ABC-type sugar transporter, periplasmic component (H16_A2498) in Cupriavidus necator

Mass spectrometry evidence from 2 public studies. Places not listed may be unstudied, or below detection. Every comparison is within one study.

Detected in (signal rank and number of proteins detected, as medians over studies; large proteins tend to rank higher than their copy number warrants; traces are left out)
• cultured cells [#270 of 3100 (2 studies, 100 to 440)]

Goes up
• Cupriavidus necator H16 strain 2071 autotrophic cultures | 5% CO2 vs 0.05% CO2 | 1.6-fold (n=3)

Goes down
• Cupriavidus necator H16 cells from substrate-limited chemostats | dilution rate 0.25 per h vs 0.05 per h, both fructose-limited | 4.5-fold (n=4)